Title: Proteins co-immunoprecipitated with neuroligin-2 from mouse hippocampus

Neuroligin-2 is a postsynaptic adhesion molecule that is specific to inhibitory synapses, where it binds presynaptic neurexins and helps recruit GABAA receptors. It was immunoprecipitated from detergent extracts of mouse hippocampus, and the pull-down is compared with an anti-Gria2/3 (AMPA receptor) pull-down from the same tissue.

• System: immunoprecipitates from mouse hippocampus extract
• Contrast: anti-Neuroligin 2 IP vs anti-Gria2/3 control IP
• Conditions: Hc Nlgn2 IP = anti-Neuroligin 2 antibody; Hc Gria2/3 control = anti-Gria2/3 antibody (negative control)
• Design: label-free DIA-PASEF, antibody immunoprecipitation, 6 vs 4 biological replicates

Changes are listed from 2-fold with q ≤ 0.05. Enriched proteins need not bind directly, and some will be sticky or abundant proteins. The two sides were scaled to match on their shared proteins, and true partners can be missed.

Of 2515 proteins tested, 30 were enriched.

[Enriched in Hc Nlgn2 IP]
gene	protein name	fold change	consistent replicates
Nlgn2	Neuroligin-2	49x	6/6
Gabra5	Gamma-aminobutyric acid receptor subunit alpha-5	23x	6/6
Gabrb1	Gamma-aminobutyric acid receptor subunit beta-1	22x	6/6
Gabrb3	Gamma-aminobutyric acid receptor subunit beta-3	20x	6/6
Gabra3	Gamma-aminobutyric acid receptor subunit alpha-3	17x	6/6
Gabra1	Gamma-aminobutyric acid receptor subunit alpha-1	17x	6/6
Gabrg2	Gamma-aminobutyric acid receptor subunit gamma-2	15x	6/6
Nlgn3	Neuroligin-3	14x	6/6
Gabrb2	Gamma-aminobutyric acid receptor subunit beta-2	13x	6/6
Nlgn1	Neuroligin-1	12x	6/6
Nlgn4l	Neuroligin 4-like	11x	3/3
Gabra4	Gamma-aminobutyric acid receptor subunit alpha-4	6.9x	6/6
Scarb2	Lysosome membrane protein 2	3.6x	2/2
Camkv	CaM kinase-like vesicle-associated protein	2.9x	6/6
Gpc1	Glypican-1	2.7x	6/6
Gpc4	Glypican-4	2.7x	6/6
Akr1a1	Aldo-keto reductase family 1 member A1	2.4x	3/3
G6pdx	Glucose-6-phosphate 1-dehydrogenase X	2.4x	3/3
H3-5/H3c1/H3c2/…	Histone H3.3C	2.4x	3/3
Itgb1	Integrin beta-1	2.2x	3/3
Pdxp	Chronophin	2.1x	3/3
Ttc1	Tetratricopeptide repeat protein 1	2.1x	3/3
Nrxn3	Neurexin-3	2.1x	6/6
Qdpr	Dihydropteridine reductase	2.1x	3/3
Sugt1	Protein SGT1 homolog	2.1x	2/2
Tspan7	Tetraspanin-7	2x	3/3

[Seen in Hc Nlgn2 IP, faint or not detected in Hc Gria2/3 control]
gene name	protein	replicates detected
Lhfpl4	LHFPL tetraspan subfamily member 4 protein	6/6
Gabra2	Gamma-aminobutyric acid receptor subunit alpha-2	6/6
Lhfpl3	LHFPL tetraspan subfamily member 3 protein	6/6
Gabrg3	Gamma-aminobutyric acid receptor subunit gamma-3	6/6

GABAA receptor α1–5, β1–3 and γ2 subunits are co-purified, together with Lhfpl4, an auxiliary subunit that links the receptor to neuroligin-2. Neuroligins 1 and 3 are also enriched, probably through heterodimers with neuroligin-2. Neurexin-3 shows only modest enrichment.